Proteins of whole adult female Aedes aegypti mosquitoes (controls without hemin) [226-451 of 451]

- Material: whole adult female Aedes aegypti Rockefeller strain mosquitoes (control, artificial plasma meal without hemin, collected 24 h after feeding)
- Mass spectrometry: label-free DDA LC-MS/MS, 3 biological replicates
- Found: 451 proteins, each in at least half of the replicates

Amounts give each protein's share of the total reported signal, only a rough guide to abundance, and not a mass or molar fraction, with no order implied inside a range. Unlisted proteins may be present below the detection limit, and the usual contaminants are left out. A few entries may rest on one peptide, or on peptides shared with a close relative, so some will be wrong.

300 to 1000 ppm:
- 23687632 (Uncharacterized protein) [J9EA61]
- 23687936 (Large ribosomal subunit protein uL23 N-terminal domain-containing protein) [J9HFM9]
- 5567839 (Calreticulin) [A0A1S4EXL5]
- 5575366 (phenoloxidase 2) [Q16P46]
- 5577354 (Cysteinylglycine-S-conjugate dipeptidase) [Q17P99]
- 5579045 (Glutaredoxin-2, mitochondrial) [J9HGS4]
- 5580259 (60S ribosomal protein L7) [Q1HR81]
- AaeL_AAEL010659 (AAEL010659-PA) [Q16JG7]

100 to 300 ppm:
- 110676188 (Uncharacterized protein) [A0A6I8U4K2]
- 110676292 (Uncharacterized protein) [A0A6I8TQS3]
- 110676505 (Uncharacterized protein) [A0A6I8U1N1]
- 110677764 (60S ribosomal protein L13a) [Q1HR63]
- 110677952 (Isocitrate dehydrogenase) [A0A6I8U913]
- 110678949 (Ribosomal protein L3) [Q1HR77]
- 110679365 (Eukaryotic translation initiation factor 4 gamma) [A0A6I8TY80]
- 110679868 (Putative 52k active chromatin boundary protein) [A0A0P6IYK3]
- 110680500 (3-hydroxyisobutyryl-CoA hydrolase, mitochondrial) [A0A1S4FP05]
- 23687553 (Ketoreductase domain-containing protein) [J9HY30]
- 23687735 (Uncharacterized protein) [A0A6I8TQ71]
- 5563689 (Pacifastin domain-containing protein) [Q17NZ1]
- 5563914 (Enoyl-[acyl-carrier-protein] reductase, mitochondrial) [Q17E09]
- 5564039 (Uncharacterized protein) [A0A1S4F6K4]
- 5564065 (Dj-1 protein (park7)) [A0A1S4F6L9]
- 5564225 (Ribose-phosphate diphosphokinase) [A0A6I8U0V9]
- 5564249 (Uncharacterized protein) [Q0IFR2]
- 5564270 (Uncharacterized protein) [Q16GI3]
- 5564296 (Glyoxalase I) [A0A1S4G1K4]
- 5564516 (ATP synthase F1 subunit epsilon) [Q17D81]
- 5564542 (Peptidylprolyl isomerase) [Q17D71]
- 5564922 (Putative prohibitins and stomatins of the pid superfamily protein) [A0A0P6ITV8]
- 5565246 (Glutamate synthase (NADH)) [A0A6I8TQA0]
- 5565755 (RNA helicase) [Q3ZDP2]
- 5565782 (Sec24B protein, putative) [A0A1S4F969]
- 5565962 (60S ribosomal protein L30) [Q1HR35]
- 5566119 (V-type proton ATPase subunit C) [A0A2Z4EF26]
- 5566298 (Isocitrate dehydrogenase) [Q1HQW5]
- 5566464 (Ferrochelatase) [Q17A56]
- 5566493 (Mucin/alpha-tectorin) [A0A1S4FAM4]
- 5566722 (PHB domain-containing protein) [A0A6I8U321]
- 5566772 (60S ribosomal protein L35) [Q1HRM8]
- 5566901 (fumarylacetoacetate hydrolase domain-containing protein 2 isoform X1) [Q17N03]
- 5567037 (Malic enzyme) [A0A1S4FBJ4]
- 5567071 (bifunctional glutamate/proline--tRNA ligase) [A0A6I8U6N0]
- 5567100 (proteasome subunit alpha type-7-1) [Q178M6]
- 5567109 (Programmed cell death protein 4) [A0A1S4FBU7]
- 5567139 (Uncharacterized protein) [Q178I5]
- 5567167 (MICOS complex subunit) [Q1HQI8]
- 5567494 (Mitochondrial import inner membrane translocase subunit) [Q1HRI2]
- 5567495 (Clathrin light chain) [A0A6I8T482]
- 5568303 (DUF4780 domain-containing protein) [Q174Z2]
- 5568428 (Dihydropteridine reductase) [Q1HQQ6]
- 5568444 (Muscle lim protein) [A0A6R5I4H7]
- 5568503 (Transgelin) [Q1HR19]
- 5568716 (Proteasome subunit beta) [Q173N6]
- 5568802 (Uncharacterized protein) [A0A1S4EXY1]
- 5568862 (Ubiquilin-like protein) [Q173F1]
- 5569014 (Dynamin GTPase) [A0A6I8TFE1]
- 5569899 (Uncharacterized protein) [A0A6I8TAH2]
- 5570063 (Uncharacterized protein) [Q17LJ3]
- 5570070 (larval cuticle protein A3A) [Q17LJ1]
- 5570147 (Mitochondrial import inner membrane translocase subunit) [Q1HRD0]
- 5570228 (Arrestin C-terminal-like domain-containing protein) [Q16ZJ0]
- 5570244 (60S ribosomal protein L6) [Q16ZH3]
- 5570455 (Adenosylhomocysteinase) [Q1HQR0]
- 5570462 (Ablim) [A0A6I8U0I9]
- 5570505 (Myosin heavy chain, nonmuscle or smooth muscle) [A0A1S4EYP3]
- 5570670 (NADH dehydrogenase [ubiquinone] 1 beta subcomplex subunit 7) [A0A6I8TFY4]
- 5570923 (Dynamin-associated protein) [A0A6I8T503]
- 5571045 (Uncharacterized protein) [Q16XT2]
- 5571047 (Uncharacterized protein) [Q16XS9]
- 5571084 (Uncharacterized protein) [Q16XP0]
- 5571267 (Uncharacterized protein) [Q17KV1]
- 5571397 (aldehyde dehydrogenase (NAD(+))) [Q1HQV5]
- 5571437 (HTH La-type RNA-binding domain-containing protein) [A0A6I8TBK1]
- 5571775 (apolipophorins) [A0A1S4FM29]
- 5571788 (Angiotensin-converting enzyme) [A0A6I8U9R9]
- 5571832 (actin, muscle) [Q17KG3]
- 5571895 (1-phosphatidylinositol 4,5-bisphosphate phosphodiesterase) [A0A1S4FMB2]
- 5571927 (60S ribosomal protein L39) [Q1HRB5]
- 5571930 (Transaldolase) [Q16VW8]
- 5571937 (Uncharacterized protein) [Q16VV9]
- 5572023 (Glyoxalase domain-containing protein 4) [Q17PU4]
- 5572213 (Endoribonuclease) [A0A1S4FMU8]
- 5572372 (MD-2-related lipid-recognition domain-containing protein) [Q16UX8]
- 5572409 (papilin isoform X1) [A0A6I8TTN7]
- 5572478 (Vacuolar H+-ATPase V1 sector subunit D) [Q1HQU5]
- 5572509 (Glycogen debrancher) [Q16UP5]
- 5572898 (Exuperantia SAM-like domain-containing protein) [Q16TW3]
- 5573407 (UV excision repair protein RAD23) [A0A1S4F0L4]
- 5573473 (Uncharacterized protein) [Q17AI3]
- 5573673 (PKS_ER domain-containing protein) [A0A6I8TU49]
- 5573862 (Uncharacterized protein) [Q16RY8]
- 5574385 (Complement component) [A0A1S4FSN6]
- 5574420 (Succinyl-CoA:3-ketoacid-coenzyme A transferase) [A0A6I8TWN5]
- 5574648 (elongation factor 1-gamma) [Q16QH0]
- 5574747 (HMG box domain-containing protein) [A0A6I8U039]
- 5574953 (VWFA domain-containing protein) [A0A1S4FTI5]
- 5575399 (Uncharacterized protein) [Q16P07]
- 5575828 (26S protease regulatory subunit) [Q1HQY1]
- 5575980 (Uncharacterized protein) [Q16MP9]
- 5576043 (Presequence protease, mitochondrial) [A0A1S4FVU1]
- 5576079 (MICOS complex subunit MIC13) [Q1HRM0]
- 5576344 (Uncharacterized protein) [A0A6I8T7N6]
- 5576483 (4a-hydroxytetrahydrobiopterin dehydratase) [A0A1S4F318]
- 5576555 (Proton-translocating NAD(P)(+) transhydrogenase) [A0A1S4FX45]
- 5576744 (Ribosomal protein L19) [Q1HR74]
- 5576841 (endoplasmin) [Q16KZ2]
- 5576864 (Mitochondrial import inner membrane translocase subunit TIM44) [Q16KX3]
- 5577035 (26S proteasome regulatory subunit 7) [Q16KL0]
- 5577042 (DRBM domain-containing protein) [A0A6I8TMD6]
- 5577606 (Uncharacterized protein) [Q17G16]
- 5578082 (Complex I-MNLL) [Q17FH6]
- 5578184 (H/ACA snoRNP protein NHP2) [Q17FC3]
- 5578313 (40S ribosomal protein S5) [Q1HRT9]
- 5578392 (Uncharacterized protein) [A0A6I8TQK8]
- 5578459 (T-complex protein 1 subunit eta) [Q17P27]
- 5578686 (Small glutamine-rich tetratricopeptide repeat (TPR)-containing protein) [Q1HQM2]
- 5578748 (heterogeneous nuclear ribonucleoprotein M isoform X2) [Q17EV4]
- 5578794 (Uncharacterized protein) [Q17EQ5]
- 5578927 (nucleoplasmin-like protein) [Q0IG01]
- 5579025 (3-methylcrotonyl-CoA carboxylase 2) [A0A1S4G0N4]
- 5579041 (Protein transport protein Sec61 subunit beta) [Q1HR43]
- 5579044 (Uncharacterized protein) [Q16HL9]
- 5579359 (Uncharacterized protein) [A0A6I8TZL0]
- 5579809 (Uncharacterized protein) [Q179S6]
- 5579904 (Anterior fat body protein) [A0A6I8T4D2]
- 5579919 (60S ribosomal protein L18a) [Q174U3]
- 5580070 (Obg-like ATPase 1) [Q17J37]
- 5580074 (methenyltetrahydrofolate synthase domain-containing protein) [A0A6I8T510]
- 5580119 (Peptidase C45 hydrolase domain-containing protein) [A0A6I8U5N3]
- 5580280 (2-deoxyglucose-6-phosphate phosphatase) [A0A6I8T5Y4]
- 5580329 (Small ribosomal subunit protein RACK1) [Q1HRQ2]
- 5580330 (Dolichyl-diphosphooligosaccharide--protein glycosyltransferase subunit 1) [Q16K94]
- A0A1S4FPC9 (Salivary gland surface protein 1)
- AaeL_AAEL004846 (Protein lin-7 homolog) [Q0IFH1]
- AaeL_AAEL006912 (AAEL006912-PA) [Q174F7]
- GPx (Glutathione peroxidase) [Q5K6H6]
- M9NCK7 (Adducin isoform A)
- Q179C9 (NADH dehydrogenase [ubiquinone] 1 alpha subcomplex subunit 13)
- SCP-2 (Sterol carrier protein 2) [Q86PR3]

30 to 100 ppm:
- 110676030 (Coatomer subunit epsilon) [A0A6I8U2L9]
- 110676139 (Heat shock 70 kDa protein cognate 4) [A0A6I8U9C1]
- 110677919 (60S ribosomal protein L27a) [Q1HRP0]
- 23687450 (bifunctional glutamate/proline--tRNA ligase) [J9HGY8]
- 23687857 (Nop domain-containing protein) [A0A6I8TRB9]
- 5563554 (Peroxisome assembly factor-2 (peroxisomal-type ATPase 1)) [A0A6I8T2V8]
- 5563971 (CHK kinase-like domain-containing protein) [Q17DW7]
- 5564012 (Molybdopterin cofactor sulfurase (mosc)) [A0A1S4G1F0]
- 5564231 (Microtubule binding protein) [Q0IFU3]
- 5564627 (Thioredoxin domain-containing protein) [A0A6I8U8I6]
- 5564745 (4-hydroxyphenylpyruvate dioxygenase) [A0A1S4G2A6]
- 5564860 (RNA helicase) [A0A1S4F806]
- 5565330 (NAD(P)-binding domain-containing protein) [Q16FC8]
- 5565353 (Methionine aminopeptidase 2) [Q17BZ1]
- 5565366 (Very long-chain specific acyl-CoA dehydrogenase, mitochondrial) [Q17BX4]
- 5565718 (Heterogeneous nuclear ribonucleoprotein k) [A0A6I8TQ91]
- 5565778 (Uncharacterized protein) [A0A6I8TAG3]
- 5565783 (Peroxin-19) [Q1HQH5]
- 5565869 (Proteasome subunit alpha type) [Q16EV7]
- 5566087 (Chaperone protein DNAj) [A0A6I8TAV1]
- 5567290 (heterogeneous nuclear ribonucleoprotein H3 isoform X1) [Q178C4]
- 5567464 (Calcium channel flower) [Q17MR0]
- 5567772 (CN hydrolase domain-containing protein) [A0A1S4EV34]
- 5568113 (programmed cell death protein 5) [Q175U6]
- 5568294 (Uncharacterized protein) [A0A6I8T9B3]
- 5568355 (glutathione transferase) [J9HHL7]
- 5568403 (Uncharacterized protein) [Q174Q3]
- 5568472 (ATP-dependent 6-phosphofructokinase) [A0A6I8TDB1]
- 5569168 (Serine collagenase 1 precursor, putative) [C8CGF1]
- 5569183 (titin homolog isoform X7) [Q172D1]
- 5569514 (T-complex protein 1 subunit delta) [Q171B7]
- 5569591 (NSFL1 cofactor p47) [Q1HRG9]
- 5569595 (Heterogeneous nuclear ribonucleoprotein) [A0A6I8T4K7]
- 5569982 (PHD-type domain-containing protein) [A0A6I8TF91]
- 5570159 (UMP-CMP kinase) [Q16ZN6]
- 5570335 (CSD domain-containing protein) [A0A6I8TVN6]
- 5570480 (Uncharacterized protein) [Q17LC2]
- 5570664 (Uncharacterized protein) [Q16YP3]
- 5570686 (RNA helicase) [Q16YL3]
- 5570746 (Kinesin-like protein) [A0A6I8TFZ8]
- 5570786 (Metalloprotease m41 ftsh) [A0A1S4FJU4]
- 5570958 (Loquacious) [A0A1S4FKA5]
- 5571567 (Glutathione synthetase) [A0A1S4FLG8]
- 5571747 (Inosine-5'-monophosphate dehydrogenase) [Q16WB3]
- 5571752 (Microtubule-associated protein Jupiter) [Q16WB0]
- 5571932 (Phosphotransferase) [A0A6I8THF0]
- 5571976 (Coactosin-like protein) [Q16VR4]
- 5571983 (Lactamase_B domain-containing protein) [A0A6I8U3W9]
- 5572552 (26S protease (S4) regulatory subunit, putative) [Q16UJ3]
- 5572759 (Cytochrome B5 (cytb5)) [A0A1S4FP08]
- 5572780 (Cell cycle progression) [A0A1S4FPI9]
- 5572836 (Protein disulfide-isomerase) [Q1HQU9]
- 5572845 (Hsp90 chaperone protein kinase-targeting subunit) [Q16U07]
- 5573103 (Beta-ureidopropionase) [Q16TC0]
- 5573319 (Uncharacterized protein) [Q16T24]
- 5573854 (DNA-(apurinic or apyrimidinic site) endonuclease) [Q16S00]
- 5574387 (B30.2/SPRY domain-containing protein) [A0A6I8TWN0]
- 5574976 (Protein disulfide isomerase) [A0A1S4F1W0]
- 5575103 (Importin subunit alpha) [Q16PF9]
- 5575174 (Uncharacterized protein) [A0A1S4EVK1]
- 5575495 (Uncharacterized protein) [A0A6I8TLC6]
- 5575512 (hsc70-interacting protein 1) [Q16NR0]
- 5575654 (Fumarylacetoacetase) [A0A1S4FUR9]
- 5576669 (Sterol carrier protein 2-like 1) [Q1KLE7]
- 5576894 (Saposin) [A0A6I8T847]
- 5576950 (Rab GDP dissociation inhibitor) [Q16KQ6]
- 5577242 (Copper chaperone Atox1, putative) [A0A1S4F3Z0]
- 5577284 (Uncharacterized protein) [Q16K31]
- 5578281 (Integrin alpha-ps) [A0A6I8TFM2]
- 5578382 (thymosin beta) [Q16IH8]
- 5578955 (Serine Protease Inhibitor (serpin) likely cleavage at I/S. Transcript A) [A0A6I8TNI2]
- 5579115 (Uncharacterized protein) [A0A1S4F5W8]
- 5579122 (Ryanodine receptor 3, brain) [A0A6I8T8R3]
- 5579472 (CCT-beta) [A0A1S4FHA0]
- 5580149 (Uncharacterized protein) [Q17I57]
- 5580262 (DNA topoisomerase 2) [A0A1S4G770]
- AAEL000793 (Venom allergen-1) [A0A1S4EWW7]
- AaeL_AAEL007799 (AAEL007799-PA) [Q170U4]
- RpS11 (40S ribosomal protein S11) [Q9GSB1]

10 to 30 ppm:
- 5566585 (GCS light chain) [A0A1S4EWT7]
- 5566596 (E1 ubiquitin-activating enzyme) [Q17N85]
- 5567070 (60S ribosomal protein L26) [Q178R6]
- 5574331 (Mannose-6-phosphate isomerase) [Q17IJ3]
- 5575359 (Prophenoloxidase) [A0A1S4FU48]
- 5578943 (V-type proton ATPase subunit a) [A0A6I8T6F8]
- 5579632 (SH3 domain-containing protein) [Q16H73]